Title: Prohibitin (PHB2) in Canis lupus [E2RGN6]

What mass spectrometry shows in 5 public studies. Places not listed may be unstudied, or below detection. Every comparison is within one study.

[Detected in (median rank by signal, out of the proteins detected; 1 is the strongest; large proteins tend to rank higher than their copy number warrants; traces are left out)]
- mammary tumor [no. 140 of 2000 (1 study)]
- SI-6 cells (Canis lupus familiaris with Influenza A virus) [no. 180 of 1300 (1 study)]
- MDCK cells (Canis lupus familiaris with Influenza A virus) [no. 190 of 1300 (1 study)]
- endothelial colony-forming cells [no. 470 of 7200 (1 study)]

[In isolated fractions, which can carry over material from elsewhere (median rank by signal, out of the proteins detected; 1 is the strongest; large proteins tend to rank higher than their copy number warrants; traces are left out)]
- cecum, mucus [no. 310 of 2700 (1 study)]
- distal colon, mucus [no. 450 of 3600 (1 study)]
- duodenum, mucus [no. 470 of 3300 (1 study)]
- jejunum, mucus [no. 510 of 3500 (1 study)]
- ileum, mucus [no. 500 of 3100 (1 study)]
- proximal colon, mucus [no. 590 of 3200 (1 study)]

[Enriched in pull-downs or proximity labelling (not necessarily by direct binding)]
- claudin 18.1 pull-down vs GFP alone [anti-GFP pull-downs from MDCK-C7 cells expressing tagged human claudins or GFP]: 2× (n=4)